Title: MICOS complex subunit Mic60 (Immt) in Mus musculus (entries 1 to 272 of 545)

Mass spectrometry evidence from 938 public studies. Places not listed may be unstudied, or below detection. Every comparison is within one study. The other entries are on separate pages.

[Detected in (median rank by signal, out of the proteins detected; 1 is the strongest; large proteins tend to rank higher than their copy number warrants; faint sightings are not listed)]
colon epithelium (Mus musculus with Citrobacter rodentium)	#26 of 6300 (1 study)
gastric epithelial cells	#26 of 4400 (1 study)
diaphragm	#53 of 6100 (1 study)
B16 cells	#60 of 5600 (1 study)
MH22a cells	#65 of 6300 (1 study)
N9 microglia	#71 of 6300 (1 study)
Purkinje cells	#47 of 2600 (1 study)
spinal cord stem cell cultures	#67 of 4900 (1 study)
B16-F10 cells	#84 of 7400 (1 study)
ventral tegmental area	#62 of 3200 (1 study)
NSC-34 cells	#87 of 6300 (1 study)
ML-1 cells	#100 of 7000 (1 study)
Y1 cells	#71 of 3400 (1 study)
left atrium	#89 of 5300 (2 studies, 57 to 120)
prefrontal cortex	#89 of 5100 (3 studies, 63 to 98)
right atrium	#93 of 5500 (2 studies, 61 to 120)
colon epithelial cells	#89 of 4700 (5 studies, 74 to 580)
cultured hippocampal neurons	#90 of 4400 (1 study)
right ventricle	#98 of 4800 (4 studies, 38 to 150)
skeletal muscle fibers	#55 of 1500 (3 studies, 29 to 75)
left ventricle	#100 of 4700 (6 studies, 48 to 140)
alveolar type 2 cells	#89 of 3700 (1 study)
type II pneumocytes	#60 of 1600 (1 study)
KP-1 cells	#91 of 3600 (1 study)
LLC cells	#120 of 5500 (1 study)
kidney tubules	#120 of 6100 (2 studies, 95 to 150)
heart infarct border zone	#87 of 2900 (1 study)
muscle	#97 of 3500 (3 studies, 87 to 120)
cortical cultures (Mus musculus with Human alphaherpesvirus 1)	#110 of 4100 (1 study)
heart left ventricle	#81 of 2200 (7 studies, 29 to 140)
brown adipose tissue	#110 of 3800 (12 studies, middle half 44 to 160)
E0771 cells	#140 of 6000 (1 study)
spinal cord neural stem cells	#130 of 5400 (1 study)
spermatocytes	#150 of 7000 (1 study)
heart	#110 of 3300 (40 studies, middle half 64 to 180)
thalamus	#130 of 5200 (2 studies, 70 to 200)
embryo head	#160 of 7400 (1 study)
cardiomyocytes	#78 of 1600 (4 studies, 35 to 110)
flexor digitorum brevis muscle	#82 of 1700 (1 study)
kidney	#140 of 4500 (27 studies, middle half 85 to 280)
cancer-associated fibroblasts	#150 of 5500 (1 study)
lymph node T cells	#180 of 7000 (1 study)
KPK cells	#140 of 3700 (1 study)
submandibular gland	#140 of 3900 (1 study)
mixed forebrain culture	#140 of 3300 (1 study)
cortical astrocytes	#150 of 3900 (2 studies, 79 to 220)
cortico-hippocampal neurons	#150 of 3800 (1 study)
peritoneal mast cells	#170 of 4700 (1 study)
cerebral cortex	#160 of 4400 (16 studies, middle half 130 to 370)
aortic root	#130 of 2400 (1 study)
liver sinusoidal endothelial cells	#210 of 6500 (1 study)
reprogrammed hepatocytes	#160 of 3800 (1 study)
dorsal root ganglion	#230 of 7900 (3 studies, 60 to 250)
LM3 cells	#210 of 5800 (1 study)
cardiac endothelial cells	#130 of 2100 (1 study)
mesangial cells	#160 of 3500 (1 study)
glomerular endothelial cells	#180 of 4000 (1 study)
Hoxb8-FL cells	#150 of 2600 (1 study)
Th2 cells	#250 of 7200 (2 studies, 190 to 310)
activated splenocytes	#210 of 5000 (1 study)
hippocampal slice culture	#120 of 1800 (1 study)
blastocyst	#190 of 4200 (5 studies, 140 to 400)
extensor digitorum longus muscle	#180 of 3400 (2 studies, 49 to 300)
dorsal root ganglion macrophages	#130 of 1900 (1 study)
late 2-cell embryo	#220 of 5200 (2 studies, 170 to 280)
MII oocytes	#190 of 3800 (4 studies, 150 to 360)
sublingual gland	#190 of 3900 (1 study)
germinal vesicle oocytes	#190 of 3800 (2 studies, 170 to 210)
lung fibroblasts	#260 of 7100 (1 study)
8-cell embryo	#140 of 1900 (4 studies, 100 to 160)
hippocampal graft (Homo sapiens with Mus musculus)	#280 of 7600 (1 study)
striatum	#220 of 4700 (11 studies, middle half 160 to 280)
glomeruli	#320 of 9700 (1 study)
trachea	#110 of 1300 (1 study)
muscle-tendon junction	#190 of 3400 (1 study)
colon enterocytes	#120 of 1500 (1 study)
suprachiasmatic nucleus	#130 of 1500 (1 study)
activated CD4+ T cells	#220 of 4600 (2 studies, 180 to 260)
epididymal white adipose tissue	#230 of 4800 (5 studies, 45 to 650)
spermatogonia	#250 of 5900 (2 studies, 220 to 280)
late 1-cell embryo	#240 of 5200 (2 studies, 160 to 320)
retina	#180 of 3000 (16 studies, middle half 74 to 340)
fibroblasts	#260 of 6400 (2 studies, 99 to 430)
4-cell embryo	#140 of 1700 (4 studies, 110 to 170)
full-grown oocytes	#190 of 3200 (2 studies, 180 to 190)
motor cortex	#150 of 2100 (1 study)
distal colon	#260 of 6000 (1 study)
round spermatids	#260 of 6100 (2 studies, 180 to 360)
proximal colon	#260 of 5900 (1 study)
quadriceps muscle	#190 of 3100 (3 studies, 66 to 270)
morula	#170 of 2400 (4 studies, 120 to 320)
lymph node fibroblastic reticular cells	#180 of 2800 (1 study)
adipose tissue	#290 of 6500 (1 study)
1-cell embryo	#160 of 2000 (2 studies, 130 to 190)
lung tumor	#250 of 5000 (2 studies, 230 to 280)
2-cell embryo	#160 of 1800 (2 studies, 120 to 190)
brain	#240 of 4400 (46 studies, middle half 120 to 360)
hippocampus	#230 of 4000 (49 studies, middle half 110 to 330)
brain endothelial cells	#200 of 3100 (7 studies, 75 to 430)
osteoclasts	#220 of 3400 (1 study)
spleen B cells	#290 of 5900 (2 studies, 280 to 290)
podocytes	#270 of 5500 (2 studies, 170 to 380)
thoracic aorta	#250 of 4400 (2 studies, 110 to 380)
neural retina	#300 of 6200 (2 studies, 97 to 490)
pancreatic islets	#280 of 5500 (7 studies, 25 to 600)
Neuro-2a cells	#270 of 5200 (4 studies, 130 to 390)
gastrocnemius muscle	#200 of 2700 (7 studies, 170 to 280)
triceps brachii muscle	#170 of 2000 (1 study)
intestinal crypts	#240 of 3800 (2 studies, 160 to 310)
blood basophils	#230 of 3700 (1 study)
hypothalamus	#270 of 5000 (8 studies, middle half 200 to 320)
primary neurons	#280 of 5000 (2 studies, 250 to 300)
naive CD4+ T cells	#230 of 3500 (4 studies, 180 to 520)
cecum	#260 of 4200 (1 study)
kidney cortex	#160 of 1700 (2 studies, 140 to 190)
testis	#270 of 4800 (10 studies, middle half 170 to 550)
frontal cortex	#260 of 4200 (3 studies, 210 to 340)
skin fibroblasts	#290 of 5400 (1 study)
soleus muscle	#210 of 2700 (9 studies, middle half 200 to 220)
tibialis anterior muscle	#180 of 1900 (4 studies, 120 to 270)
J774A.1 cells	#230 of 3200 (2 studies, 140 to 320)
colon absorptive progenitor cells	#160 of 1600 (1 study)
middle cerebral artery	#140 of 1100 (1 study)
astrocytes	#340 of 6800 (2 studies, 240 to 440)
gonadal adipose tissue	#330 of 6400 (1 study)
cortical cultures	#220 of 2700 (2 studies, 140 to 290)
oocytes and preimplantation embryos	#210 of 2600 (1 study)
cerebellum	#250 of 3400 (13 studies, middle half 200 to 400)
blood progenitor cells	#380 of 8300 (1 study)
mini-oocytes	#330 of 6000 (1 study)
metaphase II oocytes	#170 of 1600 (1 study)
peritoneal exudate cells	#290 of 4700 (1 study)
bone marrow-derived dendritic cells (Mus musculus with Murine coronavirus)	#220 of 2600 (1 study)
cortical thymic epithelial cells	#230 of 2900 (1 study)
fetal liver HSPCs	#260 of 3800 (1 study)
cortical projection neurons	#160 of 1400 (1 study)
Th17 cells	#290 of 4600 (2 studies, 120 to 460)
ovary	#360 of 6900 (2 studies, 210 to 510)
MIN6 cells	#330 of 5600 (2 studies, 160 to 500)
skeletal muscle	#250 of 3200 (17 studies, middle half 100 to 280)
EpH4 cells	#190 of 1800 (1 study)
intestinal organoids	#300 of 4600 (3 studies, 210 to 1200)
pulmonary artery smooth muscle cells	#210 of 2200 (1 study)
hematopoietic stem cells	#170 of 1500 (3 studies, 130 to 320)
kidney glomerulus	#420 of 8800 (1 study)
abscess interface (Mus musculus with Staphylococcus aureus)	#210 of 2200 (1 study)
medial prefrontal cortex	#220 of 2400 (1 study)
hippocampal CA pyramidal cell layer	#280 of 3800 (1 study)
B cells	#350 of 6000 (3 studies, 93 to 360)
corpus callosum	#330 of 5100 (2 studies, 230 to 420)
stomach	#400 of 7700 (3 studies, 270 to 830)
naive CD8+ T cells	#320 of 4700 (2 studies, 300 to 340)
spinal cord	#270 of 3300 (6 studies, 120 to 2000)
lacrimal gland	#180 of 1500 (1 study)
medial forebrain bundle	#180 of 1500 (1 study)
large intestine	#420 of 7300 (1 study)
hepatoma cells	#450 of 8600 (1 study)
embryo	#360 of 5400 (2 studies, 240 to 480)
hematopoietic progenitor cells	#400 of 6600 (1 study)
intestinal smooth muscle	#150 of 960 (1 study)
oocytes	#220 of 2000 (9 studies, middle half 130 to 220)
kidney medullary cells	#320 of 4200 (1 study)
colon crypt stem cells	#200 of 1600 (1 study)
liver-recruited macrophages	#350 of 4600 (1 study)
caudate putamen	#200 of 1500 (1 study)
olfactory bulb	#310 of 3600 (3 studies, 240 to 790)
hepatocytes	#310 of 3600 (6 studies, 110 to 1700)
colon (Mus musculus with Citrobacter rodentium)	#360 of 4700 (1 study)
J774A.1 cells (Mus musculus with Mycobacterium smegmatis)	#110 of 430 (1 study)
MutuDC cells	#420 of 6400 (1 study)
heart endothelial cells	#150 of 820 (1 study)
bEnd.3 cells	#390 of 5300 (2 studies, 180 to 590)
tendon	#290 of 3000 (2 studies, 280 to 300)
ventral mesencephalon	#200 of 1500 (1 study)
gastruloids	#380 of 5000 (1 study)
T cells	#390 of 5100 (4 studies, 160 to 1200)
TtT/GF cells	#240 of 2000 (1 study)
posterior presomitic mesoderm	#470 of 7400 (1 study)
RAW264.7 cells	#390 of 4900 (5 studies, 190 to 730)
RAW264.7 cells (Mus musculus with Streptococcus suis)	#300 of 2800 (1 study)
circle of Willis	#350 of 4000 (1 study)
anterior presomitic mesoderm	#480 of 7500 (1 study)
muscle satellite cells	#290 of 2700 (1 study)
NIH-3T3 cells	#380 of 4600 (8 studies, middle half 240 to 500)
somites	#490 of 7500 (1 study)
dentate gyrus	#350 of 3800 (2 studies, 270 to 440)
Ba/F3 cells	#400 of 4900 (3 studies, 290 to 680)
kidney (Mus musculus with Mouse kidney parvovirus)	#260 of 2100 (1 study)
cortical neurons	#410 of 5100 (8 studies, middle half 190 to 560)
sperm	#370 of 4200 (3 studies, 45 to 810)
brainstem	#400 of 5000 (2 studies, 340 to 470)
paw skin	#490 of 6900 (2 studies, 270 to 700)
colonic mucus	#230 of 1500 (1 study)
hippocampal neurons	#500 of 7300 (2 studies, 470 to 540)
small intestine	#430 of 5200 (3 studies, 310 to 750)
back skin	#360 of 3600 (1 study)
activated B cells	#530 of 7800 (2 studies, 490 to 560)
lung endothelial cells	#180 of 900 (1 study)
preCFU-E bone marrow progenitors	#400 of 4400 (1 study)
intestinal crypt (Paneth cell-enriched)	#190 of 1000 (1 study)
forebrain	#410 of 4700 (2 studies, 53 to 770)
cortex	#350 of 3400 (4 studies, 92 to 580)
CLU177 cells	#390 of 4100 (1 study)
BMA3.1A7 cells	#450 of 5500 (1 study)
sciatic nerve	#490 of 6400 (5 studies, 240 to 590)
primary myoblasts	#440 of 5000 (2 studies, 170 to 700)
colon secretory progenitor cells	#210 of 1100 (1 study)
pancreatic epithelial cells	#460 of 5400 (1 study)
IMG microglial cells	#550 of 7700 (2 studies, 370 to 740)
liver endothelial cells	#400 of 4100 (1 study)
immortalized macrophages	#370 of 3400 (2 studies, 340 to 400)
CT26 cells	#290 of 2100 (1 study)
dentate gyrus granule cell layer	#390 of 3700 (1 study)
forebrain excitatory neurons	#440 of 4700 (1 study)
cardiac outflow tract	#500 of 6200 (1 study)
liver	#430 of 4500 (97 studies, middle half 230 to 590)
preosteoclasts	#480 of 5600 (1 study)
head	#490 of 5800 (1 study)
gonadal white adipocytes	#580 of 7600 (1 study)
J774A.1 macrophages	#66 of 98 (1 study)
colon	#390 of 3300 (12 studies, middle half 270 to 860)
small intestine epithelium	#440 of 4200 (2 studies, 330 to 550)
cytotoxic T cells	#550 of 6600 (5 studies, 490 to 590)
AML cells	#510 of 5600 (1 study)
intestinal epithelial cells	#580 of 7300 (1 study)
cerebral microvessels	#330 of 2300 (1 study)
pericytes	#490 of 5000 (1 study)
mIMCD-3 cells	#490 of 5100 (2 studies, 300 to 680)
natural killer cells	#480 of 4600 (2 studies, 380 to 570)
CD8+ T cells	#580 of 6500 (15 studies, middle half 360 to 780)
splenic red pulp macrophages	#580 of 6400 (1 study)
nucleus accumbens	#300 of 1700 (4 studies, 98 to 2100)
pancreas	#380 of 2700 (5 studies, 160 to 740)
muscle stem cells	#550 of 5900 (2 studies, 530 to 580)
rectus femoris muscle	#380 of 2700 (1 study)
NCU10K cells	#440 of 3600 (1 study)
aorta	#440 of 3600 (5 studies, 250 to 560)
visceral adipose tissue	#590 of 6300 (2 studies, 370 to 800)
glomerulus	#490 of 4200 (5 studies, 47 to 1000)
AML12 cells	#490 of 4100 (3 studies, 390 to 2100)
bone marrow-derived dendritic cells	#410 of 2900 (2 studies, 170 to 650)
BV-2 cells	#600 of 6000 (5 studies, 260 to 870)
forearm bone	#620 of 6400 (1 study)
embryonic stem cells	#540 of 4900 (26 studies, middle half 360 to 800)
pelvis	#600 of 6100 (1 study)
aortic arch	#340 of 1900 (2 studies, 200 to 490)
subcutaneous adipose tissue	#610 of 6200 (2 studies, 350 to 870)
lung adenocarcinoma cells	#580 of 5500 (1 study)
spleen	#640 of 6600 (11 studies, middle half 340 to 900)
intestinal villus	#250 of 1000 (1 study)
C2C12 cells	#620 of 6100 (2 studies, 540 to 700)
kidney abscess (Mus musculus with Staphylococcus aureus)	#360 of 2100 (1 study)
tenocytes	#630 of 6200 (1 study)
subcutaneous white adipose tissue	#630 of 6100 (3 studies, 360 to 750)
lung	#570 of 5000 (21 studies, middle half 250 to 850)
neural stem cells	#480 of 3600 (4 studies, 49 to 1200)
preMegE bone marrow progenitors	#530 of 4200 (1 study)
CD4+ T cells	#640 of 6100 (9 studies, middle half 320 to 800)
inhibitory forebrain neurons	#510 of 3800 (1 study)
Hoxb8-derived macrophages	#600 of 5100 (2 studies, 360 to 840)
forepaw	#500 of 3500 (1 study)
retinal progenitor cells	#590 of 4700 (1 study)
skeletal muscle endothelial cells	#240 of 810 (1 study)
embryonic fibroblasts	#590 of 4800 (26 studies, middle half 420 to 780)
bone marrow pro/pre-B cells	#550 of 4200 (1 study)
T-cell blasts	#550 of 4100 (1 study)
superior mesenteric artery	#420 of 2400 (1 study)
induced regulatory T cells	#540 of 3800 (1 study)
thymus	#780 of 7800 (3 studies, 400 to 800)
plantaris muscle	#150 of 300 (1 study)
primary hepatocytes	#620 of 4900 (2 studies, 590 to 660)
Pfa1 cells	#570 of 4100 (1 study)